**PA14_53300 – Alkyl hydroperoxide reductase C in Pseudomonas aeruginosa**

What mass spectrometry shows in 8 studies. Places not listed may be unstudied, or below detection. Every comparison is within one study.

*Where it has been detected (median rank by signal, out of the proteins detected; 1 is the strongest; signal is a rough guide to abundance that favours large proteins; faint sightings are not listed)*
• cultured cells | #1000 of 2600 (7 studies, 710 to 2300)
• pellicle biofilm | #1300 of 1800 (1 study)

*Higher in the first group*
• Pseudomonas aeruginosa UCBPP-PA14 cells in MOPS minimal medium | nutrient-replete growth vs 48 h nitrogen starvation | 2x (n=4)

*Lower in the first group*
• Pseudomonas aeruginosa PA14 liquid cultures | 3 h vs 1 h of growth | 2.2x (n=4)
• Pseudomonas aeruginosa PA14 liquid cultures | 6 h vs 1 h of growth | 2.5x (n=4)